## UV cross-linked RNA-binding peptides from wild-type mouse brain cells

Brain cells were gently dissociated from each hemisphere of wild-type mice. Cells from one hemisphere were UV-irradiated at 254 nm to covalently link proteins to the RNA they contact, and cells from the other hemisphere were left untreated. After lysis and LysC digestion, polyadenylated RNA and the peptides cross-linked to it were captured on oligo(dT) beads, released with RNase and identified by mass spectrometry, so that enrichment marks RNA-binding regions.

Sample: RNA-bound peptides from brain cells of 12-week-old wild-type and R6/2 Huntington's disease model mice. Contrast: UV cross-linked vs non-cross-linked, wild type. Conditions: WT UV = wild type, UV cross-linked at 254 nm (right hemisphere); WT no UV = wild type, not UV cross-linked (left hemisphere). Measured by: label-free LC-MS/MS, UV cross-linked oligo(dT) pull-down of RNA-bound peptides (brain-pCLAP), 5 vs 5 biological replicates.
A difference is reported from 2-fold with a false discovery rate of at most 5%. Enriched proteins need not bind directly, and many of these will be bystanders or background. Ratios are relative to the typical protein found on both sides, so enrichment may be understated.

Of 1741 proteins compared, 278 were enriched.

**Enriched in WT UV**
Fubp3 (Far upstream element (FUSE) binding protein 3) [A2AJ72]: 1300-fold, 5/5 agree, q=1e-08; Rbm15 (RNA-binding protein 15) [Q0VBL3]: 1200-fold, 5/5 agree, q=3e-08; Elavl3 (ELAV-like protein 3) [Q60900]: 790-fold, 5/5 agree, q=3e-05; Srsf2 (Serine/arginine-rich splicing factor 2) [Q62093]: 660-fold, 5/5 agree, q=3e-07; Celf1 (CUGBP Elav-like family member 1) [P28659]: 650-fold, 5/5 agree, q=4e-08; Purg (Purine-rich element-binding protein gamma) [Q8R4E6]: 620-fold, 5/5 agree, q=5e-06; Rpl18a (Large ribosomal subunit protein eL20) [P62717]: 560-fold, 5/5 agree, q=6e-06; Khsrp (Far upstream element-binding protein 2) [Q3U0V1]: 550-fold, 5/5 agree, q=2e-08; Raly (RNA-binding protein Raly) [Q64012]: 520-fold, 5/5 agree, q=2e-06; Rbfox3 (RNA binding protein fox-1 homolog 3) [Q8BIF2]: 510-fold, 5/5 agree, q=1e-08; Elavl4 (ELAV-like protein 4) [Q61701]: 460-fold, 5/5 agree, q=2e-08; Hnrnpll (Heterogeneous nuclear ribonucleoprotein L-like) [Q921F4]: 440-fold, 5/5 agree, q=4e-08; Tra2b (Transformer-2 protein homolog beta) [P62996]: 420-fold, 5/5 agree, q=3e-07; Rps24 (Small ribosomal subunit protein eS24) [P62849]: 410-fold, 5/5 agree, q=1e-06; Srsf7 (Serine/arginine-rich splicing factor 7) [Q8BL97]: 370-fold, 5/5 agree, q=8e-07; Ptbp2 (Polypyrimidine tract-binding protein 2) [Q91Z31]: 360-fold, 5/5 agree, q=2e-06; Celf2 (CUGBP Elav-like family member 2) [Q9Z0H4]: 350-fold, 5/5 agree, q=3e-09; Elavl1 (ELAV-like protein 1) [P70372]: 340-fold, 5/5 agree, q=1e-08; Fyttd1 (UAP56-interacting factor) [Q91Z49]: 310-fold, 5/5 agree, q=1e-06; Hnrnpdl (Heterogeneous nuclear ribonucleoprotein D-like) [D3YTQ3]: 290-fold, 5/5 agree, q=1e-08; Elavl2 (ELAV-like protein 2) [Q60899]: 280-fold, 5/5 agree, q=8e-08; Mrps5 (Small ribosomal subunit protein uS5m) [Q99N87]: 270-fold, 5/5 agree, q=5e-05; Rbm22 (Pre-mRNA-splicing factor RBM22) [Q8BHS3]: 260-fold, 5/5 agree, q=4e-08.
Hnrnph3 (Heterogeneous nuclear ribonucleoprotein H3) [D3Z3N4]: 240-fold, 5/5 agree, q=5e-09; Hnrnpa3 (Heterogeneous nuclear ribonucleoprotein A3) [Q8BG05]: 240-fold, 5/5 agree, q=8e-08; Hnrnpc (Heterogeneous nuclear ribonucleoproteins C1/C2) [Q9Z204]: 230-fold, 5/5 agree, q=9e-09; Hnrnpf (Heterogeneous nuclear ribonucleoprotein F) [Q9Z2X1]: 230-fold, 5/5 agree, q=8e-07; Ptbp1 (Polypyrimidine tract-binding protein 1) [P17225]: 220-fold, 5/5 agree, q=1e-05; Csde1 (Cold shock domain-containing protein E1) [Q91W50]: 190-fold, 5/5 agree, q=9e-07; Znf326 (DBIRD complex subunit ZNF326) [O88291]: 190-fold, 5/5 agree, q=1e-05; Ssr3 (Translocon-associated protein subunit gamma) [Q9DCF9]: 180-fold, 5/5 agree, q=5e-06; FAM120A (Constitutive coactivator of PPAR-gamma-like protein 1) [Q6A0A9]: 180-fold, 5/5 agree, q=3e-08; Rbm14 (RNA-binding protein 14) [Q8C2Q3]: 170-fold, 5/5 agree, q=1e-06; Mbnl1 (Muscleblind-like protein 1) [Q9JKP5]: 170-fold, 5/5 agree, q=3e-05; Ralyl (RNA-binding Raly-like protein) [Q8BTF8]: 170-fold, 5/5 agree, q=7e-06; Poldip3 (Polymerase delta-interacting protein 3) [Q8BG81]: 150-fold, 5/5 agree, q=4e-07; Pspc1 (Paraspeckle component 1) [Q8R326]: 150-fold, 5/5 agree, q=1e-06; Rbm10 (RNA-binding protein 10) [Q99KG3]: 140-fold, 5/5 agree, q=1e-05; Hnrnpl (Heterogeneous nuclear ribonucleoprotein L) [Q8R081]: 140-fold, 5/5 agree, q=2e-08; Rpl8 (Large ribosomal subunit protein uL2) [P62918]: 130-fold, 5/5 agree, q=2e-06; Msi2 (RNA-binding protein Musashi homolog 2) [Q920Q6]: 130-fold, 5/5 agree, q=5e-06; Hnrnpr (Heterogeneous nuclear ribonucleoprotein Q) [Q8VHM5]: 130-fold, 5/5 agree, q=2e-09; Nono (Non-POU domain-containing octamer-binding protein) [Q99K48]: 120-fold, 5/5 agree, q=4e-07; Purb (Transcriptional regulator protein Pur-beta) [O35295]: 120-fold, 5/5 agree, q=3e-08; Myef2 (Myelin expression factor 2) [Q8C854]: 110-fold, 5/5 agree, q=2e-09; Hnrnpa2b1 (Heterogeneous nuclear ribonucleoproteins A2/B1) [O88569]: 110-fold, 5/5 agree, q=1e-08.
Tardbp (TAR DNA-binding protein 43) [Q921F2]: 110-fold, 5/5 agree, q=1e-09; Hnrnpa1 (Heterogeneous nuclear ribonucleoprotein A1) [P49312]: 110-fold, 5/5 agree, q=2e-07; Pum1 (Pumilio homolog 1) [Q80U78]: 110-fold, 5/5 agree, q=1e-06; Ilf3 (Interleukin enhancer-binding factor 3) [Q9Z1X4]: 100-fold, 5/5 agree, q=1e-06; Srsf6 (Serine/arginine-rich splicing factor 6) [Q3TWW8]: 99-fold, 5/5 agree, q=8e-08; Khdrbs1 (KH domain-containing, RNA-binding, signal transduction-associated protein 1) [Q60749]: 97-fold, 5/5 agree, q=0.0003; Hnrnph2 (Heterogeneous nuclear ribonucleoprotein H2) [P70333]: 93-fold, 5/5 agree, q=2e-07; Rbmx (RNA-binding motif protein, X chromosome) [Q9WV02]: 92-fold, 5/5 agree, q=1e-06; Rps2 (Small ribosomal subunit protein uS5) [P25444]: 92-fold, 5/5 agree, q=1e-05; Syncrip (Heterogeneous nuclear ribonucleoprotein Q) [Q7TMK9]: 91-fold, 5/5 agree, q=1e-08; Pura (Transcriptional activator protein Pur-alpha) [P42669]: 89-fold, 5/5 agree, q=6e-08; Mrps30 (Large ribosomal subunit protein mL65) [Q9D0G0]: 88-fold, 5/5 agree, q=1e-06; Fus (RNA-binding protein FUS) [P56959]: 86-fold, 5/5 agree, q=3e-05; Srsf3 (Serine/arginine-rich splicing factor 3) [P84104]: 83-fold, 5/5 agree, q=3e-09; Srsf1 (Serine/arginine-rich splicing factor 1) [Q6PDM2]: 83-fold, 5/5 agree, q=5e-06; Fxr2 (RNA-binding protein FXR2) [Q9WVR4]: 82-fold, 5/5 agree, q=8e-07; Tial1 (Nucleolysin TIAR) [P70318]: 82-fold, 5/5 agree, q=1e-08; Fam120c (Constitutive coactivator of PPAR-gamma-like protein 2) [Q8C3F2]: 82-fold, 5/5 agree, q=6e-07; Hnrnpd (Heterogeneous nuclear ribonucleoprotein D0) [Q60668]: 80-fold, 5/5 agree, q=6e-08; Larp4b (La-related protein 4B) [Q6A0A2]: 80-fold, 5/5 agree, q=3e-05; Snd1 (Staphylococcal nuclease domain-containing protein 1) [Q78PY7]: 73-fold, 5/5 agree, q=3e-06; Rbm15b (Putative RNA-binding protein 15B) [Q6PHZ5]: 71-fold, 5/5 agree, q=1e-06; Serbp1 (SERPINE1 mRNA-binding protein 1) [Q9CY58]: 69-fold, 5/5 agree, q=2e-05.
Rps26 (Small ribosomal subunit protein eS26) [P62855]: 66-fold, 5/5 agree, q=9e-08; Larp4 (La-related protein 4) [Q8BWW4]: 65-fold, 5/5 agree, q=5e-05; Rbmxl1 (RNA binding motif protein, X-linked-like-1) [Q91VM5]: 64-fold, 5/5 agree, q=4e-08; Puf60 (Poly(U)-binding-splicing factor PUF60) [Q3UEB3]: 63-fold, 5/5 agree, q=5e-07; Hnrnpab (Heterogeneous nuclear ribonucleoprotein A/B) [Q99020]: 63-fold, 5/5 agree, q=4e-05; Cpsf7 (Cleavage and polyadenylation specificity factor subunit 7) [Q8BTV2]: 60-fold, 5/5 agree, q=2e-05; Hnrnph1 (Heterogeneous nuclear ribonucleoprotein H) [O35737]: 60-fold, 5/5 agree, q=1e-08; Srsf4 (Serine/arginine-rich splicing factor 4) [Q8VE97]: 60-fold, 5/5 agree, q=1e-05; Hnrnpm (Heterogeneous nuclear ribonucleoprotein M) [Q9D0E1]: 59-fold, 5/5 agree, q=3e-08; Srsf10 (Serine/arginine-rich splicing factor 10) [Q9R0U0]: 58-fold, 5/5 agree, q=7e-06; Grsf1 (G-rich sequence factor 1) [Q8C5Q4]: 58-fold, 5/5 agree, q=0.0003; Sec61a2 (Protein transport protein Sec61 subunit alpha isoform 2) [Q9JLR1]: 56-fold, 5/5 agree, q=4e-05; Pcbp2 (Poly(rC)-binding protein 2) [Q61990]: 55-fold, 5/5 agree, q=2e-07; Fau (Ubiquitin-like FUBI-ribosomal protein eS30 fusion protein) [P62862]: 53-fold, 5/5 agree, q=6e-05; Pcbp3 (Poly(rC)-binding protein 3) [P57722]: 53-fold, 5/5 agree, q=4e-06; Mrpl23 (Large ribosomal subunit protein uL23m) [O35972]: 52-fold, 5/5 agree, q=6e-06; G3bp2 (Ras GTPase-activating protein-binding protein 2) [P97379]: 51-fold, 5/5 agree, q=0.0003; Arl6ip5 (PRA1 family protein 3) [Q8R5J9]: 51-fold, 5/5 agree, q=0.001; Hnrnpk (Heterogeneous nuclear ribonucleoprotein K) [P61979]: 50-fold, 5/5 agree, q=3e-09; Nova1 (RNA-binding protein Nova-1) [Q9JKN6]: 50-fold, 5/5 agree, q=0.0004; Eif3g (Eukaryotic translation initiation factor 3 subunit G) [Q9Z1D1]: 49-fold, 5/5 agree, q=0.003; Safb (Scaffold attachment factor B1) [D3YXK2]: 49-fold, 5/5 agree, q=3e-05; Sltm (SAFB-like transcription modulator) [Q8CH25]: 48-fold, 5/5 agree, q=1e-05.
Rpl22 (Large ribosomal subunit protein eL22) [P67984]: 48-fold, 5/5 agree, q=3e-05; Upf1 (Regulator of nonsense transcripts 1) [Q9EPU0]: 48-fold, 5/5 agree, q=5e-06; Ptcd3 (Small ribosomal subunit protein mS39) [Q14C51]: 48-fold, 5/5 agree, q=6e-05; Eif4b (Eukaryotic translation initiation factor 4B) [Q8BGD9]: 46-fold, 5/5 agree, q=1e-06; Nxf1 (Nuclear RNA export factor 1) [Q99JX7]: 44-fold, 5/5 agree, q=0.001; Pnn (Pinin) [O35691]: 44-fold, 5/5 agree, q=2e-05; Mrpl9 (Large ribosomal subunit protein bL9m) [Q99N94]: 43-fold, 5/5 agree, q=0.002; Eif4g1 (Eukaryotic translation initiation factor 4 gamma 1) [Q6NZJ6]: 42-fold, 5/5 agree, q=0.003; Dhx9 (ATP-dependent RNA helicase A) [O70133]: 41-fold, 5/5 agree, q=1e-06; Srsf12 (Serine and arginine-rich splicing factor 12) [A3KG57]: 41-fold, 5/5 agree, q=2e-07; Zfr (Zinc finger RNA-binding protein) [O88532]: 40-fold, 5/5 agree, q=2e-05; Sfpq (Splicing factor, proline- and glutamine-rich) [Q8VIJ6]: 40-fold, 5/5 agree, q=2e-07; Cpeb3 (Cytoplasmic polyadenylation element-binding protein 3) [Q7TN99]: 40-fold, 5/5 agree, q=6e-06; Ythdf3 (YTH domain-containing family protein 3) [Q8BYK6]: 39-fold, 5/5 agree, q=0.002; Pum2 (Pumilio homolog 2) [Q80U58]: 39-fold, 5/5 agree, q=0.0002; Larp1 (La-related protein 1) [Q6ZQ58]: 36-fold, 5/5 agree, q=0.0003; Dhx30 (ATP-dependent RNA helicase DHX30) [Q99PU8]: 36-fold, 5/5 agree, q=1e-06; Pabpn1 (Polyadenylate-binding protein 2) [Q8CCS6]: 35-fold, 5/5 agree, q=3e-05; Hdlbp (Vigilin) [Q8VDJ3]: 35-fold, 5/5 agree, q=4e-05; Dhx15 (ATP-dependent RNA helicase DHX15) [O35286]: 33-fold, 5/5 agree, q=7e-05; Rpl24 (Large ribosomal subunit protein eL24) [Q8BP67]: 31-fold, 5/5 agree, q=6e-06; Rps10 (Small ribosomal subunit protein eS10) [P63325]: 27-fold, 5/5 agree, q=0.0001; Rnps1 (RNA-binding protein with serine-rich domain 1) [Q99M28]: 26-fold, 5/5 agree, q=0.0001.
Pabpc4 (Polyadenylate-binding protein) [Q6PHQ9]: 24-fold, 5/5 agree, q=8e-06; Rpl30 (Large ribosomal subunit protein eL30) [P62889]: 23-fold, 4/4 agree, q=0.002; Prrc2c (Protein PRRC2C) [Q3TLH4]: 23-fold, 5/5 agree, q=0.002; Hnrnpa0 (Heterogeneous nuclear ribonucleoprotein A0) [Q9CX86]: 22-fold, 5/5 agree, q=3e-05; Rps15 (Small ribosomal subunit protein uS19) [P62843]: 22-fold, 5/5 agree, q=0.0005; Rpl19 (Large ribosomal subunit protein eL19) [P84099]: 21-fold, 5/5 agree, q=0.001; Ddx5 (Probable ATP-dependent RNA helicase DDX5) [Q61656]: 21-fold, 5/5 agree, q=2e-06; Hnrnpul2 (Heterogeneous nuclear ribonucleoprotein U-like protein 2) [Q00PI9]: 21-fold, 5/5 agree, q=1e-05; Rpl31 (Large ribosomal subunit protein eL31) [P62900]: 20-fold, 5/5 agree, q=0.0009; Rps14 (Small ribosomal subunit protein uS11) [P62264]: 20-fold, 5/5 agree, q=0.0004; Mrpl22 (Large ribosomal subunit protein uL22m) [Q8BU88]: 19-fold, 5/5 agree, q=0.005; Rbm5 (RNA-binding protein 5) [Q91YE7]: 18-fold, 5/5 agree, q=0.01; Hnrnpul1 (Heterogeneous nuclear ribonucleoprotein U-like protein 1) [Q8VDM6]: 18-fold, 5/5 agree, q=0.0002; Mrpl44 (Large ribosomal subunit protein mL44) [Q9CY73]: 18-fold, 5/5 agree, q=0.0004; Slc2a1 (Solute carrier family 2, facilitated glucose transporter member 1) [P17809]: 18-fold, 5/5 agree, q=0.0005; Tcf25 (Ribosome quality control complex subunit TCF25) [Q8R3L2]: 17-fold, 5/5 agree, q=0.0003; Rps3 (Small ribosomal subunit protein uS3) [P62908]: 17-fold, 5/5 agree, q=2e-07; Flna (Filamin-A) [Q8BTM8]: 16-fold, 5/5 agree, q=0.0007; Map4 (Microtubule-associated protein 4) [P27546]: 15-fold, 5/5 agree, q=0.009; Ago2 (Protein argonaute-2) [Q8CJG0]: 15-fold, 5/5 agree, q=0.02; Top1 (DNA topoisomerase 1) [Q04750]: 15-fold, 5/5 agree, q=0.003; Thrap3 (Thyroid hormone receptor-associated protein 3) [Q569Z6]: 14-fold, 5/5 agree, q=0.02; Dad1 (Dolichyl-diphosphooligosaccharide--protein glycosyltransferase subunit DAD1) [P61804]: 14-fold, 5/5 agree, q=0.009.
U2af2 (Splicing factor U2AF 65 kDa subunit) [P26369]: 14-fold, 5/5 agree, q=3e-06; Rpl34 (Large ribosomal subunit protein eL34) [Q9D1R9]: 14-fold, 5/5 agree, q=0.003; Sap18 (Histone deacetylase complex subunit SAP18) [O55128]: 14-fold, 5/5 agree, q=0.03; Rpl14 (Large ribosomal subunit protein eL14) [Q9CR57]: 14-fold, 5/5 agree, q=1e-05; Pabpc1 (Polyadenylate-binding protein 1) [P29341]: 13-fold, 5/5 agree, q=2e-05; Eif4h (Eukaryotic translation initiation factor 4H) [Q9WUK2]: 13-fold, 5/5 agree, q=0.0003; U2surp (U2 snRNP-associated SURP motif-containing protein) [Q6NV83]: 13-fold, 5/5 agree, q=1e-05; Rpl27a (Large ribosomal subunit protein uL15) [P14115]: 13-fold, 5/5 agree, q=0.003; Rps28 (Small ribosomal subunit protein eS28) [P62858]: 13-fold, 5/5 agree, q=1e-06; Fam241b (Protein FAM241B) [Q9D882]: 13-fold, 5/5 agree, q=0.005; Rbm39 (RNA-binding protein 39) [Q8VH51]: 13-fold, 5/5 agree, q=1e-06; Ckap4 (Cytoskeleton-associated protein 4) [Q8BMK4]: 12-fold, 5/5 agree, q=0.001; Zfr2 (Zinc finger RNA binding protein 2) [E9Q5M4]: 12-fold, 5/5 agree, q=0.0001; Nudt21 (Cleavage and polyadenylation specificity factor subunit 5) [Q9CQF3]: 12-fold, 5/5 agree, q=0.0002; Mrps26 (Small ribosomal subunit protein mS26) [Q80ZS3]: 12-fold, 5/5 agree, q=0.0007; Matr3 (Matrin-3) [Q8K310]: 12-fold, 5/5 agree, q=1e-07; Strbp (Spermatid perinuclear RNA-binding protein) [Q91WM1]: 11-fold, 5/5 agree, q=0.007; Snrpg (Small nuclear ribonucleoprotein G) [P62309]: 11-fold, 5/5 agree, q=1e-06; Rpl10/Rpl10l (Large ribosomal subunit protein uL16) [Q6ZWV3]: 11-fold, 5/5 agree, q=0.005; Taco1 (Translational activator of cytochrome c oxidase 1) [Q8K0Z7]: 11-fold, 5/5 agree, q=6e-05; Pa2g4 (Proliferation-associated protein 2G4) [P50580]: 10-fold, 5/5 agree, q=0.02; Rpl6 (Large ribosomal subunit protein eL6) [P47911]: 10-fold, 5/5 agree, q=0.001; Eif3d (Eukaryotic translation initiation factor 3 subunit D) [O70194]: 10-fold, 5/5 agree, q=0.0009.
Ddx17 (Probable ATP-dependent RNA helicase DDX17) [Q501J6]: 9.5-fold, 5/5 agree, q=3e-05; Ilf2 (Interleukin enhancer-binding factor 2) [Q9CXY6]: 9.1-fold, 5/5 agree, q=3e-06; Rps8 (Small ribosomal subunit protein eS8) [P62242]: 8.9-fold, 5/5 agree, q=0.0005; Praf2 (PRA1 family protein 2) [Q9JIG8]: 8.6-fold, 5/5 agree, q=7e-05; Hnrnpu (Heterogeneous nuclear ribonucleoprotein U) [Q8VEK3]: 8.5-fold, 5/5 agree, q=4e-05; Rps3a (Small ribosomal subunit protein eS1) [P97351]: 8.3-fold, 5/5 agree, q=0.009; Aqr (RNA helicase aquarius) [Q8CFQ3]: 8-fold, 5/5 agree, q=0.003; Cldn11 (Claudin-11) [Q60771]: 7.7-fold, 5/5 agree, q=0.008; Eif3c (Eukaryotic translation initiation factor 3 subunit C) [Q8R1B4]: 7.4-fold, 5/5 agree, q=5e-05; Son (Protein SON) [Q9QX47]: 7.1-fold, 5/5 agree, q=0.008; Rpl7 (Large ribosomal subunit protein uL30) [P14148]: 7-fold, 5/5 agree, q=0.0001; Ddx3x/D1Pas1 (ATP-dependent RNA helicase DDX3X) [Q62167]: 7-fold, 5/5 agree, q=1e-05; Lrpprc (Leucine-rich PPR motif-containing protein, mitochondrial) [Q6PB66]: 6.7-fold, 5/5 agree, q=0.0002; Ccar2 (Cell cycle and apoptosis regulator protein 2) [Q8VDP4]: 6.5-fold, 5/5 agree, q=0.007; Rpl27 (Large ribosomal subunit protein eL27) [P61358]: 6.4-fold, 5/5 agree, q=0.003; Pcbp1 (Poly(rC)-binding protein 1) [P60335]: 6.3-fold, 5/5 agree, q=0.002; Rpl18 (Large ribosomal subunit protein eL18) [P35980]: 6.3-fold, 5/5 agree, q=0.03; Ylpm1 (YLP motif-containing protein 1) [Q9R0I7]: 6.1-fold, 5/5 agree, q=0.007; Eif3a (Eukaryotic translation initiation factor 3 subunit A) [P23116]: 5.7-fold, 5/5 agree, q=0.01; Ubap2l (Ubiquitin-associated protein 2-like) [Q80X50]: 5.7-fold, 5/5 agree, q=0.02; Myo5a (Unconventional myosin-Va) [Q99104]: 5.7-fold, 5/5 agree, q=4e-05; Lmtk3 (Serine/threonine-protein kinase LMTK3) [Q5XJV6]: 5.6-fold, 5/5 agree, q=0.004; Ncl (Nucleolin) [P09405]: 5.5-fold, 5/5 agree, q=0.03.
Ccdc177 (Coiled-coil domain-containing protein 177) [Q3UHB8]: 5.1-fold, 5/5 agree, q=0.01; Mblac2 (Acyl-coenzyme A thioesterase MBLAC2) [Q8BL86]: 5.1-fold, 5/5 agree, q=0.05; Rtn1 (Reticulon-1) [Q8K0T0]: 4.7-fold, 5/5 agree, q=0.02; Rpl3 (Large ribosomal subunit protein uL3) [P27659]: 4.5-fold, 5/5 agree, q=0.0007; Rps18 (Small ribosomal subunit protein uS13) [P62270]: 4.5-fold, 5/5 agree, q=0.01; Qki (KH domain-containing RNA-binding protein QKI) [Q9QYS9]: 4.5-fold, 5/5 agree, q=0.009; Sf3b1 (Splicing factor 3B subunit 1) [Q99NB9]: 4.4-fold, 5/5 agree, q=0.03; Bri3bp (BRI3-binding protein) [Q8BXV2]: 4.2-fold, 5/5 agree, q=0.03; Rpl35 (Large ribosomal subunit protein uL29) [Q6ZWV7]: 4.2-fold, 5/5 agree, q=0.02; Rbfox1/Rbfox2 (RNA binding protein fox-1 homolog 1) [Q9JJ43]: 4.2-fold, 5/5 agree, q=0.006; Kalrn (Kalirin) [A2CG49]: 4.1-fold, 5/5 agree, q=0.009; Edf1 (Endothelial differentiation-related factor 1) [Q9JMG1]: 4-fold, 5/5 agree, q=0.02; Rpl13 (Large ribosomal subunit protein eL13) [P47963]: 4-fold, 5/5 agree, q=0.02; Ddx39b/Ddx39a (Spliceosome RNA helicase Ddx39b) [Q9Z1N5]: 3.8-fold, 5/5 agree, q=0.002; Syp (Synaptophysin) [Q62277]: 3.8-fold, 5/5 agree, q=0.03; Rps11 (Small ribosomal subunit protein uS17) [P62281]: 3.6-fold, 5/5 agree, q=0.003; Pgrmc2 (Membrane-associated progesterone receptor component 2) [Q80UU9]: 3.6-fold, 5/5 agree, q=0.04; Slc17a7 (Vesicular glutamate transporter 1) [Q3TXX4]: 3.6-fold, 5/5 agree, q=0.04; Actr3 (Actin-related protein 3) [Q99JY9]: 3.3-fold, 5/5 agree, q=0.04; Rpl5 (Large ribosomal subunit protein uL18) [P47962]: 3.1-fold, 5/5 agree, q=0.05; Sv2a (Synaptic vesicle glycoprotein 2A) [Q9JIS5]: 3-fold, 5/5 agree, q=0.009; Rps13 (Small ribosomal subunit protein uS15) [P62301]: 2.8-fold, 5/5 agree, q=0.03; Atp2a2 (Sarcoplasmic/endoplasmic reticulum calcium ATPase 2) [O55143]: 2.5-fold, 5/5 agree, q=0.02.
Atp1b1 (Sodium/potassium-transporting ATPase subunit beta-1) [P14094]: 2.4-fold, 5/5 agree, q=0.006; Tmx2 (Thioredoxin-related transmembrane protein 2) [Q9D710]: 2.3-fold, 5/5 agree, q=0.04.

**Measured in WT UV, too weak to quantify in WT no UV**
Rbm3 (RNA-binding protein 3) [O89086]: 5/5 replicates; Ybx1 (Y-box-binding protein 1) [P62960]: 5/5 replicates; Cirbp (Cold-inducible RNA-binding protein) [P60824]: 5/5 replicates; Celf6 (CUGBP Elav-like family member 6) [Q7TN33]: 5/5 replicates; Prrc2a (Protein PRRC2A) [Q7TSC1]: 5/5 replicates; Mrpl41 (Large ribosomal subunit protein mL41) [Q9CQN7]: 5/5 replicates; Srsf5 (Serine/arginine-rich splicing factor 5) [O35326]: 5/5 replicates; R3hdm2 (R3H domain-containing protein 2) [Q80TM6]: 5/5 replicates; Msi1 (RNA-binding protein Musashi homolog 1) [Q61474]: 5/5 replicates; Tia1 (Cytotoxic granule associated RNA binding protein TIA1) [P52912]: 5/5 replicates; Rbfox2 (RNA binding protein fox-1 homolog 2) [Q8BP71]: 5/5 replicates; Celf5 (CUGBP, Elav-like family member 5) [D3Z4T1]: 5/5 replicates; G3bp1 (Ras GTPase-activating protein-binding protein 1) [P97855]: 5/5 replicates.
R3hdm1 (R3H domain containing 1) [Q80ZH9]: 5/5 replicates; Cpsf6 (Cleavage and polyadenylation specificity factor subunit 6) [Q6NVF9]: 5/5 replicates; Cnbp (CCHC-type zinc finger nucleic acid binding protein) [P53996]: 5/5 replicates; Mbnl2 (Muscleblind-like protein 2) [Q8C181]: 5/5 replicates; Tra2a (Transformer-2 protein homolog alpha) [Q6PFR5]: 5/5 replicates; U2af1 (Splicing factor U2AF 35 kDa subunit) [Q9D883]: 5/5 replicates; Wdr33 (pre-mRNA 3' end processing protein WDR33) [Q8K4P0]: 5/5 replicates; Khdrbs2 (KH domain-containing, RNA-binding, signal transduction-associated protein 2) [Q9WU01]: 5/5 replicates; Stau1 (Double-stranded RNA-binding protein Staufen homolog 1) [Q9Z108]: 5/5 replicates; Lsm14b (Protein LSM14 homolog B) [Q8CGC4]: 5/5 replicates; Zc3h14 (Zinc finger CCCH domain-containing protein 14) [Q8BJ05]: 5/5 replicates; Ewsr1 (RNA-binding protein EWS) [Q61545]: 5/5 replicates; Akap8 (A-kinase anchor protein 8) [Q9DBR0]: 5/5 replicates.
Rbm6 (RNA binding motif protein 6) [S4R1W5]: 5/5 replicates; Mrpl19 (Large ribosomal subunit protein bL19m) [Q9D338]: 5/5 replicates; Srrt (Serrate RNA effector molecule homolog) [Q99MR6]: 5/5 replicates; Mex3c (RNA-binding E3 ubiquitin-protein ligase MEX3C) [Q05A36]: 5/5 replicates; Akap8l (A-kinase anchor protein 8-like) [Q9R0L7]: 5/5 replicates; Stt3a (Dolichyl-diphosphooligosaccharide--protein glycosyltransferase subunit STT3A) [P46978]: 5/5 replicates; Dus3l (tRNA-dihydrouridine(47) synthase [NAD(P)(+)]-like) [Q91XI1]: 5/5 replicates; Sec61b (Protein transport protein Sec61 subunit beta) [Q9CQS8]: 5/5 replicates; Ythdc1 (YTH domain-containing protein 1) [E9Q5K9]: 5/5 replicates; Mrpl47 (Large ribosomal subunit protein uL29m) [Q8K2Y7]: 5/5 replicates; Usp10 (Ubiquitin carboxyl-terminal hydrolase 10) [P52479]: 5/5 replicates; Rpl21 (Large ribosomal subunit protein eL21) [O09167]: 5/5 replicates; Rpusd4 (Pseudouridylate synthase RPUSD4, mitochondrial) [Q9CWX4]: 5/5 replicates.
Sf3b4 (Splicing factor 3B subunit 4) [Q8QZY9]: 5/5 replicates; Pcbp4 (Poly(rC)-binding protein 4) [P57724]: 5/5 replicates; Cpeb1 (Cytoplasmic polyadenylation element-binding protein 1) [P70166]: 5/5 replicates; Zcchc24 (Zinc finger CCHC domain-containing protein 24) [B2RVL6]: 5/5 replicates; Rpl37 (Large ribosomal subunit protein eL37) [Q9D823]: 4/5 replicates; Secisbp2l (Selenocysteine insertion sequence-binding protein 2-like) [Q6A098]: 5/5 replicates; Sarnp (SAP domain-containing ribonucleoprotein) [Q9D1J3]: 5/5 replicates; Polr2b (DNA-directed RNA polymerase II subunit RPB2) [Q8CFI7]: 5/5 replicates; Tecr (Very-long-chain enoyl-CoA reductase) [Q9CY27]: 5/5 replicates; Ccdc9 (Coiled-coil domain-containing protein 9) [Q8VC31]: 5/5 replicates; Tdrd3 (Tudor domain-containing protein 3) [Q91W18]: 5/5 replicates; Stt3b (Dolichyl-diphosphooligosaccharide--protein glycosyltransferase subunit STT3B) [Q3TDQ1]: 5/5 replicates; Rpl22l1 (Ribosomal protein eL22-like 1) [Q9D7S7]: 5/5 replicates.
Mrps11 (Small ribosomal subunit protein uS11m) [Q9DCA2]: 5/5 replicates; Mrps15 (Small ribosomal subunit protein uS15m) [Q9DC71]: 5/5 replicates; Mrpl57 (Large ribosomal subunit protein mL63) [Q9CQF8]: 5/5 replicates; Fmr1 (Fragile X messenger ribonucleoprotein 1) [P35922]: 5/5 replicates; Dgat1 (Diacylglycerol O-acyltransferase 1) [Q9Z2A7]: 5/5 replicates; Mov10 (Putative helicase MOV-10) [P23249]: 5/5 replicates; Ctif (CBP80/20-dependent translation initiation factor) [Q6PEE2]: 5/5 replicates; Rbm4b (RNA-binding protein 4B) [Q8VE92]: 5/5 replicates; Cpsf4 (Cleavage and polyadenylation specificity factor subunit 4) [Q8BQZ5]: 5/5 replicates; Armc9 (LisH domain-containing protein ARMC9) [Q9D2I5]: 4/5 replicates; Dhx29 (ATP-dependent RNA helicase DHX29) [Q6PGC1]: 5/5 replicates; Rbms1 (RNA-binding motif, single-stranded-interacting protein 1) [Q91W59]: 4/5 replicates; Mfap1 (Microfibrillar-associated protein 1) [Q9CQU1]: 5/5 replicates.
Wdr36 (WD repeat domain 36) [Q3TA68]: 5/5 replicates; Mrpl2 (Large ribosomal subunit protein uL2m) [Q9D773]: 5/5 replicates; Safb2 (Scaffold attachment factor B2) [Q80YR5]: 5/5 replicates; Rbm47 (RNA-binding protein 47) [Q91WT8]: 5/5 replicates.

Enrichment depends on UV, and the list is dominated by canonical RNA-binding proteins. Neuron-specific regulators stand out, including Elavl2, Elavl3 and Elavl4, Rbfox3, Ptbp2, Celf5 and Celf6, together with hnRNPs, SR proteins and ribosomal proteins. Fold changes are very large because these peptides are barely detected without cross-linking.